Title: si:ch211-288g17.4 (Si:ch211-288g17.4), Danio rerio

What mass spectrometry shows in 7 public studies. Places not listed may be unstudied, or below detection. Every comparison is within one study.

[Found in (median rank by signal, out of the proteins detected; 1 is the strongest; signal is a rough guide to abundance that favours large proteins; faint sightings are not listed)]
- gastrointestinal tract — #420 of 1700 (1 study)
- sperm — #720 of 4700 (1 study)
- liver — #710 of 3000 (2 studies, 440 to 970)
- atrium — #1200 of 5300 (1 study)
- heart — #620 of 1200 (1 study)
- ventricle — #1500 of 5000 (1 study)
- eye — #1200 of 2700 (1 study)